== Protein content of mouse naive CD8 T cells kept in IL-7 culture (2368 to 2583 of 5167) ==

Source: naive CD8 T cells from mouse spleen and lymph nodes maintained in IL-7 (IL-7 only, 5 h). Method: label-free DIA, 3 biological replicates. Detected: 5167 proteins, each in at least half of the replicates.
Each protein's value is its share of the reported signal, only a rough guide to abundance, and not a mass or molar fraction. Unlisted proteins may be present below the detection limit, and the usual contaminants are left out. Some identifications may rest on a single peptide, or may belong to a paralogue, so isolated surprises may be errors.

gene	name	share (ppm)	found_in
Rer1	Protein RER1	13	2/3
Ostc	Oligosaccharyltransferase complex subunit OSTC	13	3/3
Tars3	Threonine--tRNA ligase 2, cytoplasmic	13	3/3
Pxn	Paxillin	13	3/3
Vps13a	Intermembrane lipid transfer protein VPS13A	13	3/3
Agap2	Arf-GAP with GTPase, ANK repeat and PH domain-containing protein 2	13	3/3
Gpkow	G-patch domain and KOW motifs-containing protein	13	3/3
Sh2d1a	SH2 domain-containing protein 1A	13	3/3
Pgrmc1	Membrane-associated progesterone receptor component 1	13	3/3
Pmpca	Mitochondrial-processing peptidase subunit alpha	13	3/3
Ctss	Cathepsin S	13	3/3
Tbc1d1	TBC1 domain family member 1	13	3/3
Rbm19	Probable RNA-binding protein 19	13	3/3
Ubxn6	UBX domain-containing protein 6	13	3/3
Rassf5	Ras association domain-containing protein 5	13	3/3
Trappc11	Trafficking protein particle complex subunit 11	13	3/3
Pcmt1	Protein-L-isoaspartate(D-aspartate) O-methyltransferase	13	3/3
Gna13	Guanine nucleotide-binding protein subunit alpha-13	13	3/3
Sike1	Suppressor of IKBKE 1	13	3/3
Pde3b	cGMP-inhibited 3',5'-cyclic phosphodiesterase 3B	13	3/3
Ccdc12	Coiled-coil domain-containing protein 12	13	3/3
Rgs14	Regulator of G-protein signaling 14	13	3/3
Eif4e	Eukaryotic translation initiation factor 4E	13	2/3
Gbf1	Golgi-specific brefeldin A-resistance guanine nucleotide exchange factor 1	13	3/3
Sephs2	Selenide, water dikinase 2	12	3/3
Rap2b	Ras-related protein Rap-2b	12	3/3
Cfap20	Cilia- and flagella-associated protein 20	12	3/3
Thoc5	THO complex subunit 5 homolog	12	3/3
Kif21b	Kinesin-like protein KIF21B	12	3/3
Fnbp4	Formin-binding protein 4	12	3/3
Ppwd1	Peptidylprolyl isomerase domain and WD repeat-containing protein 1	12	3/3
Psmd10	26S proteasome non-ATPase regulatory subunit 10	12	3/3
Cyth1	Cytohesin-1	12	3/3
Tamm41	Phosphatidate cytidylyltransferase, mitochondrial	12	2/3
Cd7	T-cell antigen CD7	12	2/3
Appl1	DCC-interacting protein 13-alpha	12	3/3
Map2k1	Dual specificity mitogen-activated protein kinase kinase 1	12	2/3
Dguok	Deoxyguanosine kinase, mitochondrial	12	3/3
Igf2r	Cation-independent mannose-6-phosphate receptor	12	3/3
Rcl1	RNA 3'-terminal phosphate cyclase-like protein	12	3/3
Scaf11	SR-related CTD-associated factor 11	12	3/3
Gimap5	GTPase IMAP family member 5	12	3/3
Nt5c	5'(3')-deoxyribonucleotidase, cytosolic type	12	3/3
Vps33b	Vacuolar protein sorting-associated protein 33B	12	3/3
Vps37b	Vacuolar protein sorting-associated protein 37B	12	3/3
Cdk2ap1/Cdk2ap2	Cyclin-dependent kinase 2-associated protein 1	12	3/3
Ndc1	Nucleoporin NDC1	12	3/3
Rrp7a	Ribosomal RNA-processing protein 7 homolog A	12	3/3
Syk	Tyrosine-protein kinase SYK	12	3/3
Ndufa13	NADH dehydrogenase [ubiquinone] 1 alpha subcomplex subunit 13	12	3/3
Srgap2	SLIT-ROBO Rho GTPase-activating protein 2	12	3/3
Stambpl1	AMSH-like protease	12	3/3
Acox3	Peroxisomal acyl-coenzyme A oxidase 3	12	3/3
Bcl7b	B-cell CLL/lymphoma 7 protein family member B	12	3/3
Faf2	FAS-associated factor 2	12	3/3
Urb1	Nucleolar pre-ribosomal-associated protein 1	12	3/3
Bacc1	BPTF-associated chromatin complex component 1	12	3/3
Tmem160	Transmembrane protein 160	12	3/3
Kti12	Protein KTI12 homolog	12	3/3
Prpf38a	Pre-mRNA-splicing factor 38A	12	3/3
Them6	Protein THEM6	12	3/3
Casp3	Caspase-3	12	3/3
Cmpk2	UMP-CMP kinase 2, mitochondrial	12	3/3
Ly75	Lymphocyte antigen 75	12	3/3
Derl1	Derlin-1	12	2/3
Atp6v1c1	V-type proton ATPase subunit C 1	12	3/3
Brd1	Bromodomain-containing protein 1	12	3/3
Dhx36	ATP-dependent DNA/RNA helicase DHX36	12	3/3
Kdm3b	Lysine-specific demethylase 3B	12	3/3
Eif2b1	Translation initiation factor eIF2B subunit alpha	12	3/3
Fam133b	Protein FAM133B	12	3/3
Afg2a	ATPase family gene 2 protein homolog A	12	3/3
Adar	Double-stranded RNA-specific adenosine deaminase	12	3/3
Ltn1	E3 ubiquitin-protein ligase listerin	12	3/3
Washc4	WASH complex subunit 4	12	3/3
Manf	Mesencephalic astrocyte-derived neurotrophic factor	12	3/3
Znf706	Zinc finger protein 706	12	3/3
Cyria	CYFIP-related Rac1 interactor A	12	3/3
Ints6	Integrator complex subunit 6	12	3/3
Selenoo	Protein adenylyltransferase SelO, mitochondrial	12	3/3
Ppt1	Palmitoyl-protein thioesterase 1	12	3/3
Cyb5r3	NADH-cytochrome b5 reductase 3	12	3/3
Pank4	4'-phosphopantetheine phosphatase	12	3/3
Slc25a10	Mitochondrial dicarboxylate carrier	12	3/3
Mia2	Melanoma inhibitory activity protein 2	12	3/3
Hectd1	E3 ubiquitin-protein ligase HECTD1	12	3/3
Rasgrp2	RAS guanyl-releasing protein 2	12	3/3
Mettl1	tRNA (guanine-N(7)-)-methyltransferase	12	3/3
Vbp1	Prefoldin subunit 3	12	3/3
Ankfy1	Rabankyrin-5	12	3/3
Cltb	Clathrin light chain B	12	3/3
Usp25	Ubiquitin carboxyl-terminal hydrolase 25	12	3/3
Grwd1	Glutamate-rich WD repeat-containing protein 1	12	3/3
Atp6v1h	V-type proton ATPase subunit H	12	3/3
Sp1	Transcription factor Sp1	12	3/3
Pcid2	PCI domain-containing protein 2	12	3/3
Rps6ka1	Ribosomal protein S6 kinase alpha-1	12	3/3
Idh1	Isocitrate dehydrogenase [NADP] cytoplasmic	12	3/3
Ufm1	Ubiquitin-fold modifier 1	12	2/3
Gyg1	Glycogenin-1	12	3/3
Atp2b1	Plasma membrane calcium-transporting ATPase 1	12	3/3
Nol6	Nucleolar protein 6	11	3/3
Ppp2r5c	Serine/threonine-protein phosphatase 2A 56 kDa regulatory subunit gamma isoform	11	3/3
Nob1	RNA-binding protein NOB1	11	3/3
Serpinb9	Leukocyte elastase inhibitor	11	3/3
Prps2	Ribose-phosphate pyrophosphokinase 2	11	3/3
Slc25a1	Tricarboxylate transport protein, mitochondrial	11	3/3
Cnpy2	Protein canopy homolog 2	11	3/3
Fam32a	Protein FAM32A	11	3/3
Hdac4	Histone deacetylase 4	11	3/3
Plcl2	Inactive phospholipase C-like protein 2	11	3/3
Lrch1	Leucine-rich repeat and calponin homology domain-containing protein 1	11	3/3
Myh11	Myosin-11	11	2/3
Mob2	MOB kinase activator 2	11	2/3
Sema4d	Semaphorin-4D	11	3/3
Pafah1b2	Platelet-activating factor acetylhydrolase IB subunit alpha2	11	3/3
Emc1	ER membrane protein complex subunit 1	11	3/3
Skic3	Superkiller complex protein 3	11	3/3
Frmd8	FERM domain-containing protein 8	11	3/3
Pigs	GPI-anchor transamidase component PIGS	11	3/3
Tfg	Trk-fused gene	11	3/3
Bop1	Ribosome biogenesis protein BOP1	11	3/3
Rasa2	Ras GTPase-activating protein 2	11	3/3
Arl6ip1	ADP-ribosylation factor-like protein 6-interacting protein 1	11	3/3
Pfdn1	Prefoldin subunit 1	11	3/3
Ccdc9	Coiled-coil domain-containing protein 9	11	3/3
Ubfd1	Ubiquitin domain-containing protein UBFD1	11	3/3
Rab24	Ras-related protein Rab-24	11	3/3
Nit1	Deaminated glutathione amidase	11	3/3
Gphn	Gephyrin	11	3/3
Get3	ATPase GET3	11	2/3
Iscu	Iron-sulfur cluster assembly enzyme ISCU	11	3/3
Xpo4	Exportin-4	11	3/3
Sar1a	Small COPII coat GTPase SAR1A	11	3/3
Cep135	Centrosomal protein of 135 kDa	11	3/3
Arfgef1	Brefeldin A-inhibited guanine nucleotide-exchange protein 1	11	3/3
Zmynd8	Zinc finger, MYND-type-containing 8	11	3/3
Pea15	Astrocytic phosphoprotein PEA-15	11	3/3
Sit1	Signaling threshold-regulating transmembrane adapter 1	11	3/3
Mug2	Murinoglobulin-2	11	3/3
Sgpp1	Sphingosine-1-phosphate phosphatase 1	11	3/3
Ppp6r3	Serine/threonine-protein phosphatase 6 regulatory subunit 3	11	3/3
Acaca	Acetyl-CoA carboxylase 1	11	3/3
Tkfc	Triokinase/FMN cyclase	11	3/3
Med16	Mediator of RNA polymerase II transcription subunit 16	11	3/3
Rap1a	Ras-related protein Rap-1A	11	3/3
Ubr5	E3 ubiquitin-protein ligase UBR5	11	3/3
Ntan1	Protein N-terminal asparagine amidohydrolase	11	3/3
Isy1	Pre-mRNA-splicing factor ISY1 homolog	11	3/3
Tsc22d4	TSC22 domain family protein 4	11	3/3
Ahcyl1	S-adenosylhomocysteine hydrolase-like protein 1	11	3/3
Mat2b	Methionine adenosyltransferase 2 subunit beta	11	3/3
Atxn10	Ataxin-10	11	3/3
Nhlrc2	NHL repeat-containing protein 2	11	3/3
Ptrh2	Peptidyl-tRNA hydrolase 2, mitochondrial	11	3/3
Guk1	Guanylate kinase	11	3/3
Exoc4	Exocyst complex component 4	11	3/3
Surf4	Surfeit locus protein 4	11	3/3
Cpt1a	Carnitine O-palmitoyltransferase 1, liver isoform	11	3/3
Rbm42	RNA-binding protein 42	11	3/3
Snrpd1	Small nuclear ribonucleoprotein Sm D1	11	2/3
Supv3l1	ATP-dependent RNA helicase SUPV3L1, mitochondrial	11	3/3
Ddx55	ATP-dependent RNA helicase DDX55	11	3/3
Pfdn4	Prefoldin subunit 4	11	3/3
Rps27	Small ribosomal subunit protein eS27	11	2/3
Rab4b	Ras-related protein Rab-4B	11	3/3
Lipa	Lysosomal acid lipase/cholesteryl ester hydrolase	11	2/3
Faah	Fatty-acid amide hydrolase 1	11	3/3
Lrrc8c	Volume-regulated anion channel subunit LRRC8C	11	3/3
Bag1	BAG family molecular chaperone regulator 1	11	3/3
Arf6	ADP-ribosylation factor 6	11	3/3
Rpf2	Ribosome production factor 2 homolog	11	3/3
Retreg3	Reticulophagy regulator 3	11	3/3
Tbl1xr1	F-box-like/WD repeat-containing protein TBL1XR1	11	3/3
Vezf1	Vascular endothelial zinc finger 1	11	3/3
Iap	IgE-binding protein	11	3/3
Uba3	NEDD8-activating enzyme E1 catalytic subunit	11	3/3
Dnmt3a	DNA (cytosine-5)-methyltransferase 3A	11	3/3
Itpkb	Kinase	11	3/3
Thyn1	Thymocyte nuclear protein 1	11	3/3
Timm17b	Mitochondrial import inner membrane translocase subunit Tim17-B	11	3/3
Inpp4b	Type II inositol 3,4-bisphosphate 4-phosphatase	11	3/3
Ap3s1	AP-3 complex subunit sigma-1	11	3/3
Chd2	Chromodomain-helicase-DNA-binding protein 2	11	3/3
Dnajc11	DnaJ homolog subfamily C member 11	11	3/3
Acta1	Actin, alpha skeletal muscle	11	2/3
Hars2	Histidine--tRNA ligase, mitochondrial	11	3/3
Haao	3-hydroxyanthranilate 3,4-dioxygenase	11	3/3
Gabpb1	GA-binding protein subunit beta-1	11	3/3
Exoc7	Exocyst complex component 7	11	3/3
Mtr	Methionine synthase	11	2/3
Srek1	Splicing regulatory glutamine/lysine-rich protein 1	11	3/3
Esf1	ESF1 homolog	11	3/3
Uri1	Unconventional prefoldin RPB5 interactor	11	2/3
Wbp4	WW domain-binding protein 4	11	3/3
Mboat7	Membrane-bound acylglycerophosphatidylinositol O-acyltransferase MBOAT7	11	3/3
Acp6	Lysophosphatidic acid phosphatase type 6	11	3/3
Smc4	Structural maintenance of chromosomes protein 4	11	3/3
Mob3a	MOB kinase activator 3A	11	3/3
Tox4	TOX high mobility group box family member 4	11	3/3
Spen	Msx2-interacting protein	11	3/3
Clp1	Polyribonucleotide 5'-hydroxyl-kinase Clp1	11	3/3
Srpra	Signal recognition particle receptor subunit alpha	11	3/3
Lzic	Protein LZIC	10	3/3
Gfm1	Elongation factor G, mitochondrial	10	3/3
Elob	Elongin-B	10	2/3
Ebpl	Emopamil-binding protein-like	10	3/3
Dhrs4	Dehydrogenase/reductase SDR family member 4	10	3/3
Lamtor4	Ragulator complex protein LAMTOR4	10	3/3
Slirp	SRA stem-loop-interacting RNA-binding protein, mitochondrial	10	3/3
Ccdc93	Coiled-coil domain-containing protein 93	10	3/3
Iah1	Isoamyl acetate-hydrolyzing esterase 1 homolog	10	3/3
Strip1	Striatin-interacting protein 1	10	2/3
Senp1	Sentrin-specific protease 1	10	3/3
Polr1b	DNA-directed RNA polymerase I subunit RPA2	10	3/3
Aspscr1	Tether containing UBX domain for GLUT4	10	3/3